Homo sapiens B3GNT8 UDP-GlcNAc:betaGal beta-1,3-N-acetylglucosaminyltransferase 8

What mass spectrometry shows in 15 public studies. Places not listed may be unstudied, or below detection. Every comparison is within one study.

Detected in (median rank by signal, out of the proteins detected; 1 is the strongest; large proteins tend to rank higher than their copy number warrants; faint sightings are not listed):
blood plasma; rank 560 of 840 (1 study)
jejunal enterocytes; rank 2200 of 6200 (1 study)
neutrophils; rank 1500 of 2800 (1 study)
jejunal mucosa; rank 2600 of 6400 (1 study)
bronchoalveolar lavage fluid; rank 2700 of 4600 (1 study)
blood neutrophils; rank 2800 of 4500 (3 studies, 2600 to 3000)
colon goblet cells; rank 4300 of 6800 (1 study)
organotypic epidermis; rank 4600 of 6700 (1 study)
skin organoid epidermis; rank 4800 of 7100 (1 study)
head and neck squamous cell carcinoma tumor; rank 5500 of 9200 (1 study)
SW1463 cells; rank 5400 of 8600 (1 study)

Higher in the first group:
day 17 of differentiation vs day 0 — human induced pluripotent stem cells differentiated into keratinocytes in culture — quantified only in Day 17 (n=5)
basal-out suspension culture vs Matrigel culture, both in differentiation medium for 6 days — human jejunal enteroids derived from adult stem cells — 14× (n=4)
apical-out suspension culture vs Matrigel culture, both in differentiation medium for 6 days — human jejunal enteroids derived from adult stem cells — 7.3× (n=4)

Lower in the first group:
term vs second trimester gestation — extracellular vesicles isolated from human amniotic fluid — 5.9× (n=6)
squamous cell carcinoma vs adenocarcinoma — early-stage non-small cell lung cancer tumours — 1.3× (n=32)
large cell carcinoma vs adenocarcinoma — early-stage non-small cell lung cancer tumours — 1.3× (n=22)